Title: Flavobacterium johnsoniae Fjoh_5006 Hypothetical lipoprotein [A5F9W8]

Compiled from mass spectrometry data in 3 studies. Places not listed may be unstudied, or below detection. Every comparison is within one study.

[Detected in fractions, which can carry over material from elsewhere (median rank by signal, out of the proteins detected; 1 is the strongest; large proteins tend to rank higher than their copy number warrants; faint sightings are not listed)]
- cultured cells, culture medium — no. 10 of 1200 (1 study)
- cultured cells, outer membrane — no. 33 of 1800 (1 study)
- cultured cells, membranes — no. 56 of 1700 (2 studies, 37 to 75)
- cultured cells, soluble fraction — no. 300 of 2400 (1 study)

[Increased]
- BamA depletion (aTC removed 6 h) vs BamA induced (with aTC), in membranes of Flavobacterium johnsoniae UW101 bamA depletion strain grown in CYE medium: 1.7-fold (n=3)